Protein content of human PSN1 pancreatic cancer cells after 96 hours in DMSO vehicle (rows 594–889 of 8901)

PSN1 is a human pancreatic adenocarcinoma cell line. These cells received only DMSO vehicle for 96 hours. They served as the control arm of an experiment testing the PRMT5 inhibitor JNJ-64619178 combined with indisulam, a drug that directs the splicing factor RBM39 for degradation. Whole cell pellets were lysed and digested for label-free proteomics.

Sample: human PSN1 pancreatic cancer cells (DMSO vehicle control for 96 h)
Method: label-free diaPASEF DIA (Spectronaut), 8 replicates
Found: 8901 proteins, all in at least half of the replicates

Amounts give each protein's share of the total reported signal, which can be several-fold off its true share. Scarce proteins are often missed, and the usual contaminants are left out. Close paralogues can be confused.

SRP68 Signal recognition particle subunit SRP68: 0.036%
RPS29 Small ribosomal subunit protein uS14: 0.036%
TMEM43 Transmembrane protein 43: 0.036%
LAP3 Cytosol aminopeptidase: 0.036%
ESD S-formylglutathione hydrolase: 0.036%
IARS2 Isoleucine--tRNA ligase, mitochondrial: 0.036%
EIF2A Eukaryotic translation initiation factor 2A: 0.036%
USO1 General vesicular transport factor p115: 0.036%
RPL21 Large ribosomal subunit protein eL21: 0.036%
PSMB4 Proteasome subunit beta type-4: 0.036%
PABPC4 Polyadenylate-binding protein 4: 0.036%
HPRT1 Hypoxanthine-guanine phosphoribosyltransferase: 0.036%
H1-2 Histone H1.2: 0.035%
WDR36 WD repeat-containing protein 36: 0.035%
TBL3 Transducin beta-like protein 3: 0.035%
SRSF4 Serine/arginine-rich splicing factor 4: 0.035%
DEK Protein DEK: 0.035%
EIF4A3 Eukaryotic initiation factor 4A-III: 0.035%
RAC2 Ras-related C3 botulinum toxin substrate 2: 0.035%
SP100 Nuclear autoantigen Sp-100: 0.035%
HNRNPUL1 Heterogeneous nuclear ribonucleoprotein U-like protein 1: 0.035%
SURF4 Surfeit locus protein 4: 0.035%
IFNGR1 Interferon gamma receptor 1: 0.035%
TAF15 TATA-binding protein-associated factor 2N: 0.035%
NQO1 NAD(P)H dehydrogenase [quinone] 1: 0.035%
SH3BGRL3 SH3 domain-binding glutamic acid-rich-like protein 3: 0.035%
C1QBP Complement component 1 Q subcomponent-binding protein, mitochondrial: 0.035%
XPO1 Exportin-1: 0.035%
EIF2AK2 Interferon-induced, double-stranded RNA-activated protein kinase: 0.035%
PPM1G Protein phosphatase 1G: 0.035%
SNRPF Small nuclear ribonucleoprotein F: 0.035%
PRPS1 Ribose-phosphate pyrophosphokinase 1: 0.035%
GNB2 Guanine nucleotide-binding protein G(I)/G(S)/G(T) subunit beta-2: 0.035%
AP2B1 AP-2 complex subunit beta: 0.035%
GFPT1 Glutamine--fructose-6-phosphate aminotransferase [isomerizing] 1: 0.034%
PSMB6 Proteasome subunit beta type-6: 0.034%
KHDRBS1 KH domain-containing, RNA-binding, signal transduction-associated protein 1: 0.034%
TARDBP TAR DNA-binding protein 43: 0.034%
SEPTIN7 Septin-7: 0.034%
IPO4 Importin-4: 0.034%
SUGT1 Protein SGT1 homolog: 0.034%
TXNRD1 Thioredoxin reductase 1, cytoplasmic: 0.034%
EIF4G1 Eukaryotic translation initiation factor 4 gamma 1: 0.034%
NSDHL Sterol-4-alpha-carboxylate 3-dehydrogenase, decarboxylating: 0.033%
DDX46 Probable ATP-dependent RNA helicase DDX46: 0.033%
BLVRA Biliverdin reductase A: 0.033%
HNRNPH3 Heterogeneous nuclear ribonucleoprotein H3: 0.033%
ACP1 Low molecular weight phosphotyrosine protein phosphatase: 0.033%
VPS35 Vacuolar protein sorting-associated protein 35: 0.033%
HMGB2 High mobility group protein B2: 0.033%
MTREX Exosome RNA helicase MTR4: 0.033%
BAX Apoptosis regulator BAX: 0.033%
PTMS Parathymosin: 0.033%
NDUFS1 NADH-ubiquinone oxidoreductase 75 kDa subunit, mitochondrial: 0.033%
PSMD5 26S proteasome non-ATPase regulatory subunit 5: 0.033%
WDR77 Methylosome protein WDR77: 0.033%
SRP9 Signal recognition particle 9 kDa protein: 0.033%
LARP1 La-related protein 1: 0.033%
COTL1 Coactosin-like protein: 0.033%
ERP29 Endoplasmic reticulum resident protein 29: 0.033%
CAPG Macrophage-capping protein: 0.033%
ATP5ME ATP synthase F(0) complex subunit e, mitochondrial: 0.033%
EIF2S2 Eukaryotic translation initiation factor 2 subunit 2: 0.033%
ARHGEF40 Rho guanine nucleotide exchange factor 40: 0.033%
CAPN1 Calpain-1 catalytic subunit: 0.033%
KRTCAP2 Dolichyl-diphosphooligosaccharide--protein glycosyltransferase subunit KCP2: 0.033%
CUL4B Cullin 4B: 0.033%
EHD4 EH domain-containing protein 4: 0.033%
USP5 Ubiquitin carboxyl-terminal hydrolase 5: 0.033%
PSMC2 26S proteasome regulatory subunit 7: 0.032%
OGFR Opioid growth factor receptor: 0.032%
FUS RNA-binding protein FUS: 0.032%
GMPS GMP synthase [glutamine-hydrolyzing]: 0.032%
FKBP3 Peptidyl-prolyl cis-trans isomerase FKBP3: 0.032%
EMD Emerin: 0.032%
CPNE1 Copine-1: 0.032%
SMC3 Structural maintenance of chromosomes protein 3: 0.032%
SRSF6 Serine/arginine-rich splicing factor 6: 0.032%
NSF Vesicle-fusing ATPase: 0.032%
CSTB Cystatin-B: 0.032%
NDUFA13 NADH dehydrogenase [ubiquinone] 1 alpha subcomplex subunit 13: 0.032%
CNDP2 Cytosolic non-specific dipeptidase: 0.032%
SRP72 Signal recognition particle subunit SRP72: 0.032%
MYADM Myeloid-associated differentiation marker: 0.032%
RBBP4 Histone-binding protein RBBP4: 0.032%
SF3A1 Splicing factor 3A subunit 1: 0.032%
EIF4G2 Eukaryotic translation initiation factor 4 gamma 2: 0.032%
TUBB3 Tubulin beta-3 chain: 0.032%
PODXL Podocalyxin: 0.032%
RRP9 U3 small nucleolar RNA-interacting protein 2: 0.032%
ADK Adenosine kinase: 0.032%
RPL36AL Ribosomal protein eL42-like: 0.032%
CHD4 DNA helicase: 0.032%
UTP4 U3 small nucleolar RNA-associated protein 4 homolog: 0.032%
ACAA2 3-ketoacyl-CoA thiolase, mitochondrial: 0.031%
TPD52L2 Tumor protein D54: 0.031%
TOP2B DNA topoisomerase 2-beta: 0.031%
EIF3M Eukaryotic translation initiation factor 3 subunit M: 0.031%
TXNDC5 Thioredoxin domain-containing protein 5: 0.031%
EWSR1 RNA-binding protein EWS: 0.031%
H2AX Histone H2AX: 0.031%
SSBP1 Single-stranded DNA-binding protein, mitochondrial: 0.031%
PSMD6 26S proteasome non-ATPase regulatory subunit 6: 0.031%
TECR Very-long-chain enoyl-CoA reductase: 0.031%
RPL24 Large ribosomal subunit protein eL24: 0.031%
AGR2 Anterior gradient protein 2 homolog: 0.031%
LETM1 Mitochondrial proton/calcium exchanger protein: 0.031%
NDUFA9 NADH dehydrogenase [ubiquinone] 1 alpha subcomplex subunit 9, mitochondrial: 0.031%
YBX3 Y-box-binding protein 3: 0.031%
MTHFD2 Bifunctional methylenetetrahydrofolate dehydrogenase/cyclohydrolase, mitochondrial: 0.031%
CAPN2 Calpain-2 catalytic subunit: 0.031%
ADAR Double-stranded RNA-specific adenosine deaminase: 0.031%
APMAP Adipocyte plasma membrane-associated protein: 0.031%
CLNS1A Methylosome subunit pICln: 0.031%
SSR4 Translocon-associated protein subunit delta: 0.031%
EIF3E Eukaryotic translation initiation factor 3 subunit E: 0.03%
ASNS Asparagine synthetase [glutamine-hydrolyzing]: 0.03%
RALY RNA-binding protein Raly: 0.03%
DNAJB1 DnaJ homolog subfamily B member 1: 0.03%
ACIN1 Apoptotic chromatin condensation inducer 1: 0.03%
MARCKSL1 MARCKS-related protein: 0.03%
ADRM1 Proteasomal ubiquitin receptor ADRM1: 0.03%
ADH5 Alcohol dehydrogenase class-3: 0.03%
NUDT21 Cleavage and polyadenylation specificity factor subunit 5: 0.03%
RPS24 Small ribosomal subunit protein eS24: 0.03%
PSMD1 26S proteasome non-ATPase regulatory subunit 1: 0.03%
TMED10 Transmembrane emp24 domain-containing protein 10: 0.03%
EIF3I Eukaryotic translation initiation factor 3 subunit I: 0.029%
UPF1 Regulator of nonsense transcripts 1: 0.029%
FKBP1A Peptidyl-prolyl cis-trans isomerase FKBP1A: 0.029%
EIF4H Eukaryotic translation initiation factor 4H: 0.029%
RPS21 Small ribosomal subunit protein eS21: 0.029%
ATP5PD ATP synthase peripheral stalk subunit d, mitochondrial: 0.029%
UCHL5 Ubiquitin carboxyl-terminal hydrolase: 0.029%
USP39 Ubiquitin carboxyl-terminal hydrolase 39: 0.029%
SPATS2L SPATS2-like protein: 0.029%
PDCD5 Programmed cell death protein 5: 0.029%
GEMIN5 Gem-associated protein 5: 0.029%
PC Pyruvate carboxylase, mitochondrial: 0.029%
GTF2I General transcription factor II-I: 0.029%
HUWE1 E3 ubiquitin-protein ligase HUWE1: 0.029%
ASPH Aspartyl/asparaginyl beta-hydroxylase: 0.029%
TOR1AIP1 Torsin-1A-interacting protein 1: 0.029%
AIMP1 Aminoacyl tRNA synthase complex-interacting multifunctional protein 1: 0.029%
RAB5A Ras-related protein Rab-5A: 0.029%
AKR1A1 Aldo-keto reductase family 1 member A1: 0.029%
FDPS Farnesyl pyrophosphate synthase: 0.029%
POTEKP Putative beta-actin-like protein 3: 0.029%
BOP1 Ribosome biogenesis protein BOP1: 0.029%
PFAS Phosphoribosylformylglycinamidine synthase: 0.029%
MAPRE1 Microtubule-associated protein RP/EB family member 1: 0.029%
PLIN3 Perilipin-3: 0.029%
ATP1B3 Sodium/potassium-transporting ATPase subunit beta-3: 0.029%
GTPBP4 GTP-binding protein 4: 0.028%
ACO2 Aconitate hydratase, mitochondrial: 0.028%
PLS3 Plastin-3: 0.028%
SRRM2 Serine/arginine repetitive matrix protein 2: 0.028%
SEPTIN11 Septin-11: 0.028%
ADSS2 Adenylosuccinate synthetase isozyme 2: 0.028%
PRMT5 Protein arginine N-methyltransferase 5: 0.028%
SUCLG1 Succinate--CoA ligase [ADP/GDP-forming] subunit alpha, mitochondrial: 0.028%
MGST1 Microsomal glutathione S-transferase 1: 0.028%
PSME3 Proteasome activator complex subunit 3: 0.028%
WDR43 WD repeat-containing protein 43: 0.028%
OTUB1 Ubiquitin thioesterase OTUB1: 0.028%
CTPS1 CTP synthase 1: 0.028%
BLTP3A Bridge-like lipid transfer protein family member 3A: 0.028%
ERH Enhancer of rudimentary homolog: 0.028%
CSNK2A1 Casein kinase II subunit alpha: 0.028%
SORD Sorbitol dehydrogenase: 0.028%
NUP93 Nuclear pore complex protein Nup93: 0.028%
UBE2K Ubiquitin-conjugating enzyme E2 K: 0.028%
KIF5B Kinesin-1 heavy chain: 0.028%
STT3A Dolichyl-diphosphooligosaccharide--protein glycosyltransferase subunit STT3A: 0.027%
EPS8 Epidermal growth factor receptor kinase substrate 8: 0.027%
TPR Nucleoprotein TPR: 0.027%
PSMB3 Proteasome subunit beta type-3: 0.027%
GNG12 Guanine nucleotide-binding protein G(I)/G(S)/G(O) subunit gamma-12: 0.027%
GNPNAT1 Glucosamine 6-phosphate N-acetyltransferase: 0.027%
HDLBP High density lipoprotein binding protein: 0.027%
DLD Dihydrolipoyl dehydrogenase, mitochondrial: 0.027%
SCFD1 Sec1 family domain-containing protein 1: 0.027%
UBE2N Ubiquitin-conjugating enzyme E2 N: 0.027%
PPIF Peptidyl-prolyl cis-trans isomerase F, mitochondrial: 0.027%
UCHL3 Ubiquitin carboxyl-terminal hydrolase isozyme L3: 0.027%
TOMM70 Mitochondrial import receptor subunit TOM70: 0.027%
XPOT Exportin-T: 0.027%
CYCS Cytochrome c: 0.027%
PPP1CC Serine/threonine-protein phosphatase PP1-gamma catalytic subunit: 0.027%
ACTR2 Actin-related protein 2: 0.027%
NOL11 Nucleolar protein 11: 0.027%
SMCHD1 Structural maintenance of chromosomes flexible hinge domain-containing protein 1: 0.027%
ATAD3B ATPase family AAA domain-containing protein 3B: 0.027%
TRMT10C tRNA methyltransferase 10 homolog C: 0.027%
OXCT1 Succinyl-CoA:3-ketoacid coenzyme A transferase 1, mitochondrial: 0.027%
CRYZ Quinone oxidoreductase: 0.027%
CCAR2 Cell cycle and apoptosis regulator protein 2: 0.027%
CAPZA2 F-actin-capping protein subunit alpha-2: 0.027%
SF1 Splicing factor 1: 0.027%
ARF6 ADP-ribosylation factor 6: 0.027%
PSMD12 26S proteasome non-ATPase regulatory subunit 12: 0.027%
RHOA Transforming protein RhoA: 0.027%
TOMM40 Mitochondrial import receptor subunit TOM40 homolog: 0.027%
MYO1C Unconventional myosin-Ic: 0.027%
ATP5MF-PTCD1 ATP5MF-PTCD1 readthrough: 0.026%
HDAC2 Histone deacetylase 2: 0.026%
ALYREF THO complex subunit 4: 0.026%
RPL7L1 Ribosomal protein uL30-like: 0.026%
UTP18 U3 small nucleolar RNA-associated protein 18 homolog: 0.026%
PTPA Serine/threonine-protein phosphatase 2A activator: 0.026%
PEDS1-UBE2V1 HCG2044781: 0.026%
DYNLL1 Dynein light chain 1, cytoplasmic: 0.026%
ARPC2 Actin-related protein 2/3 complex subunit 2: 0.026%
DNAJA2 DnaJ homolog subfamily A member 2: 0.026%
SERPINB6 Serpin B6: 0.026%
HP1BP3 Heterochromatin protein 1-binding protein 3: 0.026%
DYNLRB1 Dynein light chain roadblock-type 1: 0.026%
CAPNS1 Calpain small subunit 1: 0.026%
DARS2 Aspartate--tRNA ligase, mitochondrial: 0.026%
NDUFA4 Cytochrome c oxidase subunit NDUFA4: 0.026%
STAT1 Signal transducer and activator of transcription 1-alpha/beta: 0.026%
RAB6A Ras-related protein Rab-6A: 0.026%
HSPBP1 Hsp70-binding protein 1: 0.026%
ACTR1A Alpha-centractin: 0.026%
H1-0 Histone H1.0: 0.026%
GNL3 Guanine nucleotide-binding protein-like 3: 0.026%
EIF3G Eukaryotic translation initiation factor 3 subunit G: 0.026%
PGM2 Phosphopentomutase: 0.026%
CYFIP1 Cytoplasmic FMR1-interacting protein 1: 0.026%
TIMM50 Mitochondrial import inner membrane translocase subunit TIM50: 0.026%
AP2A1 AP-2 complex subunit alpha-1: 0.026%
MYOF Myoferlin: 0.025%
PUSL1 tRNA pseudouridine synthase-like 1: 0.025%
H1-10 Histone H1.10: 0.025%
SAMM50 Sorting and assembly machinery component 50 homolog: 0.025%
CMPK1 UMP-CMP kinase: 0.025%
FAU Ubiquitin-like FUBI-ribosomal protein eS30 fusion protein: 0.025%
CAPZB F-actin-capping protein subunit beta: 0.025%
IFI16 Gamma-interferon-inducible protein 16: 0.025%
LGALS3BP Galectin-3-binding protein: 0.025%
ARHGEF2 Rho guanine nucleotide exchange factor 2: 0.025%
PFDN2 Prefoldin subunit 2: 0.025%
ALDH9A1 4-trimethylaminobutyraldehyde dehydrogenase: 0.025%
EIF3D Eukaryotic translation initiation factor 3 subunit D: 0.025%
EBNA1BP2 Probable rRNA-processing protein EBP2: 0.025%
UFM1 Ubiquitin-fold modifier 1: 0.025%
AGPS Alkyldihydroxyacetonephosphate synthase, peroxisomal: 0.025%
CCDC47 PAT complex subunit CCDC47: 0.025%
PREP Prolyl endopeptidase: 0.025%
ALDH2 Aldehyde dehydrogenase, mitochondrial: 0.025%
PGLS 6-phosphogluconolactonase: 0.025%
DDX6 Probable ATP-dependent RNA helicase DDX6: 0.025%
MYG1 MYG1 exonuclease: 0.025%
PRKAR2A cAMP-dependent protein kinase type II-alpha regulatory subunit: 0.025%
SLIRP SRA stem-loop-interacting RNA-binding protein, mitochondrial: 0.025%
THRAP3 Thyroid hormone receptor-associated protein 3: 0.025%
DRG1 Developmentally-regulated GTP-binding protein 1: 0.025%
AUP1 Lipid droplet-regulating VLDL assembly factor AUP1: 0.025%
PSMC4 26S proteasome regulatory subunit 6B: 0.025%
NOC3L Nucleolar complex protein 3 homolog: 0.024%
SRM Spermidine synthase: 0.024%
UBE2I SUMO-conjugating enzyme UBC9: 0.024%
GSR Glutathione reductase, mitochondrial: 0.024%
NOA1 Nitric oxide-associated protein 1: 0.024%
SLC25A22 Mitochondrial glutamate carrier 1: 0.024%
CBX3 Chromobox protein homolog 3: 0.024%
SLK STE20-like serine/threonine-protein kinase: 0.024%
PSMC5 26S proteasome regulatory subunit 8: 0.024%
EIF4E Eukaryotic translation initiation factor 4E: 0.024%
IPO9 Importin-9: 0.024%
PCNP PEST proteolytic signal-containing nuclear protein: 0.024%
NDUFS2 NADH dehydrogenase [ubiquinone] iron-sulfur protein 2, mitochondrial: 0.024%
HACD3 Very-long-chain (3R)-3-hydroxyacyl-CoA dehydratase 3: 0.024%
AIMP2 Aminoacyl tRNA synthase complex-interacting multifunctional protein 2: 0.024%
ARHGEF1 Rho guanine nucleotide exchange factor 1: 0.024%
WDR5 WD repeat-containing protein 5: 0.024%
PGAM5 Serine/threonine-protein phosphatase PGAM5, mitochondrial: 0.024%
EIF3F Eukaryotic translation initiation factor 3 subunit F: 0.024%
PCK2 Phosphoenolpyruvate carboxykinase [GTP], mitochondrial: 0.024%
PELP1 Proline-, glutamic acid- and leucine-rich protein 1: 0.024%
RBM39 RNA-binding protein 39: 0.024%
PSPC1 Paraspeckle component 1: 0.024%
KTN1 Kinectin: 0.024%
GSPT1 Eukaryotic peptide chain release factor GTP-binding subunit ERF3A: 0.024%
SRSF2 Serine/arginine-rich splicing factor 2: 0.024%
NASP Nuclear autoantigenic sperm protein: 0.024%
RRS1 Ribosome biogenesis regulatory protein homolog: 0.024%
PNPT1 Polyribonucleotide nucleotidyltransferase 1, mitochondrial: 0.024%
A0A1W2PNV4 Actin-related protein 2/3 complex subunit 1A: 0.024%
WDR3 WD repeat-containing protein 3: 0.024%
GLS Glutaminase kidney isoform, mitochondrial: 0.024%
STAU1 Double-stranded RNA-binding protein Staufen homolog 1: 0.024%
USP7 Ubiquitin carboxyl-terminal hydrolase 7: 0.024%
SSR1 Translocon-associated protein subunit alpha: 0.024%
TUBB4A Tubulin beta-4A chain: 0.024%
ACTR3B Actin-related protein 3B: 0.024%